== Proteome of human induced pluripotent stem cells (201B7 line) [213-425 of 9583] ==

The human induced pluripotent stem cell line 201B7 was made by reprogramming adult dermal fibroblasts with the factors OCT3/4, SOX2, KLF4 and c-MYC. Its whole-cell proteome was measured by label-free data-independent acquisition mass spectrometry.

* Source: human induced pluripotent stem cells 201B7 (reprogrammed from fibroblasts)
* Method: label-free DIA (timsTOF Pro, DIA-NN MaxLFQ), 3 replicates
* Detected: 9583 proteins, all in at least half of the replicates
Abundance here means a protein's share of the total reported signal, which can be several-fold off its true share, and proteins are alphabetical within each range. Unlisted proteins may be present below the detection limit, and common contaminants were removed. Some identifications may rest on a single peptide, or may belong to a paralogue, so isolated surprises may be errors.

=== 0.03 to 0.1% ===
gene,protein
AARS1,"Alanine--tRNA ligase, cytoplasmic"
ABRACL,Costars family protein ABRACL
ACLY,ATP-citrate synthase
ACTN4,Alpha-actinin-4
AKR1B1,Aldo-keto reductase family 1 member B1
ALDH7A1,Alpha-aminoadipic semialdehyde dehydrogenase
ALYREF,THO complex subunit 4
ANP32A,Acidic leucine-rich nuclear phosphoprotein 32 family member A
ANXA6,Annexin A6
APEX1,DNA repair nuclease/redox regulator APEX1
APRT,Adenine phosphoribosyltransferase
ARCN1,Coatomer subunit delta
ARF5,ADP-ribosylation factor 5
ARPC5L,Actin-related protein 2/3 complex subunit 5-like protein
ATP5F1C,"ATP synthase F(1) complex subunit gamma, mitochondrial"
ATP5MG,"ATP synthase F(0) complex subunit g, mitochondrial"
ATP5PB,"ATP synthase peripheral stalk subunit b, mitochondrial"
ATP5PD,"ATP synthase peripheral stalk subunit d, mitochondrial"
ATP5PO,"ATP synthase peripheral stalk subunit OSCP, mitochondrial"
BANF1,Barrier-to-autointegration factor
BASP1,Brain acid soluble protein 1
BAX,Apoptosis regulator BAX
C1QBP,"Complement component 1 Q subcomponent-binding protein, mitochondrial"
CACYBP,Calcyclin-binding protein
CAND1,Cullin-associated NEDD8-dissociated protein 1
CAPRIN1,Caprin-1
CARHSP1,Calcium-regulated heat-stable protein 1
CASP3,Caspase-3
CCT7,T-complex protein 1 subunit eta
CLIC1,Chloride intracellular channel protein 1
CLIC4,Chloride intracellular channel protein 4
CNDP2,Cytosolic non-specific dipeptidase
CNN2,Calponin-2
COPA,Coatomer subunit alpha
CRABP1,Cellular retinoic acid-binding protein 1
CTSC,Dipeptidyl peptidase 1
DAZAP1,DAZ-associated protein 1
DBN1,Drebrin
DDOST,Dolichyl-diphosphooligosaccharide--protein glycosyltransferase 48 kDa subunit
DDT,D-dopachrome decarboxylase
DDX1,ATP-dependent RNA helicase DDX1
DDX21,Nucleolar RNA helicase 2
DDX3X,ATP-dependent RNA helicase DDX3X
DDX42,ATP-dependent RNA helicase DDX42
DDX5,Probable ATP-dependent RNA helicase DDX5
DHX15,ATP-dependent RNA helicase DHX15
DPYSL2,Dihydropyrimidinase-related protein 2
DYNC1H1,Cytoplasmic dynein 1 heavy chain 1
EIF1AX,"Eukaryotic translation initiation factor 1A, X-chromosomal"
EIF2S3,Eukaryotic translation initiation factor 2 subunit 3
EIF3B,Eukaryotic translation initiation factor 3 subunit B
EIF3G,Eukaryotic translation initiation factor 3 subunit G
EIF3M,Eukaryotic translation initiation factor 3 subunit M
EIF4A1,Eukaryotic initiation factor 4A-I
EIF4A3,Eukaryotic initiation factor 4A-III
EIF4G1,Eukaryotic translation initiation factor 4 gamma 1
ELAVL1,ELAV-like protein 1
ELOB,Elongin-B
ERP29,Endoplasmic reticulum resident protein 29
ESD,S-formylglutathione hydrolase
EXOSC4,Exosome complex component RRP41
EZR,Ezrin
F11R,Junctional adhesion molecule A
FABP5,Fatty acid-binding protein 5
FBL,rRNA 2'-O-methyltransferase fibrillarin
FKBP10,Peptidyl-prolyl cis-trans isomerase FKBP10
FKBP4,Peptidyl-prolyl cis-trans isomerase FKBP4
FLNB,Filamin-B
FSCN1,Fascin
FUBP1,Far upstream element-binding protein 1
FUS,RNA-binding protein FUS
G3BP1,Ras GTPase-activating protein-binding protein 1
GAPDH,Glyceraldehyde-3-phosphate dehydrogenase
GET3,ATPase GET3
GFPT1,Glutamine--fructose-6-phosphate aminotransferase [isomerizing] 1
GMPS,GMP synthase [glutamine-hydrolyzing]
GNAI2,Guanine nucleotide-binding protein G(i) subunit alpha-2
GPI,Glucose-6-phosphate isomerase
GTF2I,General transcription factor II-I
HDLBP,Vigilin
HMGB2,High mobility group protein B2
HNRNPA1,Heterogeneous nuclear ribonucleoprotein A1
HNRNPAB,Heterogeneous nuclear ribonucleoprotein A/B
HNRNPF,Heterogeneous nuclear ribonucleoprotein F
HNRNPH3,Heterogeneous nuclear ribonucleoprotein H3
HSPA1L,Heat shock 70 kDa protein 1-like
HSPA4,Heat shock 70 kDa protein 4
HSPH1,Heat shock protein 105 kDa
IARS1,"Isoleucine--tRNA ligase, cytoplasmic"
IDH2,"Isocitrate dehydrogenase [NADP], mitochondrial"
IGF2BP2,Insulin-like growth factor 2 mRNA-binding protein 2
IGF2BP3,Insulin-like growth factor 2 mRNA-binding protein 3
IMPDH2,Inosine-5'-monophosphate dehydrogenase 2
IPO5,Importin-5
KHDRBS1,"KH domain-containing, RNA-binding, signal transduction-associated protein 1"
KHSRP,Far upstream element-binding protein 2
LAMA5,Laminin subunit alpha-5
LMNB1,Lamin-B1
LRPPRC,"Leucine-rich PPR motif-containing protein, mitochondrial"
LSM2,U6 snRNA-associated Sm-like protein LSm2
LSM3,U6 snRNA-associated Sm-like protein LSm3
LSM5,U6 snRNA-associated Sm-like protein LSm5
LYPLA1,Acyl-protein thioesterase 1
MACROH2A1,Core histone macro-H2A.1
MAP4,Microtubule-associated protein 4
MARCKS,Myristoylated alanine-rich C-kinase substrate
MARS1,"Methionine--tRNA ligase, cytoplasmic"
MAT2A,S-adenosylmethionine synthase isoform type-2
MCM2,DNA replication licensing factor MCM2
MSH2,DNA mismatch repair protein Msh2
MT-CO2,Cytochrome c oxidase subunit 2
MYH10,Myosin-10
MYH9,Myosin-9
NHERF1,Na(+)/H(+) exchange regulatory cofactor NHE-RF1
NMT1,Glycylpeptide N-tetradecanoyltransferase 1
NONO,Non-POU domain-containing octamer-binding protein
NPM1,Nucleophosmin
NPM3,Nucleoplasmin-3
NUDC,Nuclear migration protein nudC
NUDT21,Cleavage and polyadenylation specificity factor subunit 5
P4HB,Protein disulfide-isomerase
PA2G4,Proliferation-associated protein 2G4
PABPC1,Polyadenylate-binding protein 1
PFAS,Phosphoribosylformylglycinamidine synthase
PFKP,"ATP-dependent 6-phosphofructokinase, platelet type"
PGAM1,Phosphoglycerate mutase 1
PGLS,6-phosphogluconolactonase
PGRMC1,Membrane-associated progesterone receptor component 1
PHB2,Prohibitin-2
PHYKPL,5-phosphohydroxy-L-lysine phospho-lyase
PLIN3,Perilipin-3
PPIB,Peptidyl-prolyl cis-trans isomerase B
PPP1CC,Serine/threonine-protein phosphatase PP1-gamma catalytic subunit
PPT1,Palmitoyl-protein thioesterase 1
PRDX4,Peroxiredoxin-4
PRDX5,"Peroxiredoxin-5, mitochondrial"
PRKDC,DNA-dependent protein kinase catalytic subunit
PRMT1,Protein arginine N-methyltransferase 1
PRPS1,Ribose-phosphate pyrophosphokinase 1
PSMA1,Proteasome subunit alpha type-1
PSMA3,Proteasome subunit alpha type-3
PSMB4,Proteasome subunit beta type-4
PSMC2,26S proteasome regulatory subunit 7
PTGES3,Prostaglandin E synthase 3
PTMA,Prothymosin alpha
RAB7A,Ras-related protein Rab-7a
RPL11,Large ribosomal subunit protein uL5
RPL13,Large ribosomal subunit protein eL13
RPL17,Large ribosomal subunit protein uL22
RPL18,Large ribosomal subunit protein eL18
RPL19,Large ribosomal subunit protein eL19
RPL22,Large ribosomal subunit protein eL22
RPL24,Large ribosomal subunit protein eL24
RPL26,Large ribosomal subunit protein uL24
RPL32,Large ribosomal subunit protein eL32
RPL35,Large ribosomal subunit protein uL29
RPL5,Large ribosomal subunit protein uL18
RPL7A,Large ribosomal subunit protein eL8
RPLP2,Large ribosomal subunit protein P2
RPN1,Dolichyl-diphosphooligosaccharide--protein glycosyltransferase subunit 1
RPS10,Small ribosomal subunit protein eS10
RPS17,Small ribosomal subunit protein eS17
RSL1D1,Ribosomal L1 domain-containing protein 1
RTRAF,"RNA transcription, translation and transport factor protein"
SAP18,Histone deacetylase complex subunit SAP18
SEPTIN2,Septin-2
SF3B1,Splicing factor 3B subunit 1
SF3B2,Splicing factor 3B subunit 2
SF3B3,Splicing factor 3B subunit 3
SHMT2,"Serine hydroxymethyltransferase, mitochondrial"
SKP1,S-phase kinase-associated protein 1
SLC25A3,Solute carrier family 25 member 3
SLC2A1,"Solute carrier family 2, facilitated glucose transporter member 1"
SLC2A3,"Solute carrier family 2, facilitated glucose transporter member 3"
SLC3A2,Amino acid transporter heavy chain SLC3A2
SMS,Spermine synthase
SND1,Staphylococcal nuclease domain-containing protein 1
SNRPD1,Small nuclear ribonucleoprotein Sm D1
SNRPD3,Small nuclear ribonucleoprotein Sm D3
SPCS2,Signal peptidase complex subunit 2
SRM,Spermidine synthase
SRP9,Signal recognition particle 9 kDa protein
SRSF1,Serine/arginine-rich splicing factor 1
SRSF7,Serine/arginine-rich splicing factor 7
SRSF9,Serine/arginine-rich splicing factor 9
SSRP1,FACT complex subunit SSRP1
STOML2,"Stomatin-like protein 2, mitochondrial"
STRAP,Serine-threonine kinase receptor-associated protein
SUPT16H,FACT complex subunit SPT16
SYNCRIP,Heterogeneous nuclear ribonucleoprotein Q
TALDO1,Transaldolase
TARDBP,TAR DNA-binding protein 43
TARS1,"Threonine--tRNA ligase 1, cytoplasmic"
TMED10,Transmembrane emp24 domain-containing protein 10
TMEM33,Transmembrane protein 33
TOP2A,DNA topoisomerase 2-alpha
TPM3,Tropomyosin alpha-3 chain
TPR,Nucleoprotein TPR
TRAP1,"Heat shock protein 75 kDa, mitochondrial"
TUFM,"Elongation factor Tu, mitochondrial"
TXNDC17,Thioredoxin domain-containing protein 17
U2AF2,Splicing factor U2AF 65 kDa subunit
UBE2L3,Ubiquitin-conjugating enzyme E2 L3
UBE2V1,Ubiquitin-conjugating enzyme E2 variant 1
USP14,Ubiquitin carboxyl-terminal hydrolase 14
USP5,Ubiquitin carboxyl-terminal hydrolase 5
VDAC2,Non-selective voltage-gated ion channel VDAC2
VTA1,Vacuolar protein sorting-associated protein VTA1 homolog
YARS1,"Tyrosine--tRNA ligase, cytoplasmic"
YBX1,Y-box-binding protein 1
YWHAG,14-3-3 protein gamma
YWHAH,14-3-3 protein eta
ZYX,Zyxin